## Streptomyces coelicolor SCO3647 – DUF3151 domain-containing protein

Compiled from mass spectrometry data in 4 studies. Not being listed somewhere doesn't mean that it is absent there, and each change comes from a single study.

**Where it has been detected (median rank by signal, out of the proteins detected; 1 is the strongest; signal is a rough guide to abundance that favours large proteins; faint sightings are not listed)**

• cultured cells | #390 of 1900 (4 studies, 210 to 530)

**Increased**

• mycelium of Streptomyces coelicolor M1152 from batch fermentations; 65 h vs 33 h after inoculation (after vs before phosphate depletion): 1.7x (n=3)
• Streptomyces coelicolor colonies grown on SFM agar; strain 2H1I vs wild type: 1.9x (n=3)
• Streptomyces coelicolor colonies grown on SFM agar; strain 9H1A vs wild type: 1.7x (n=3)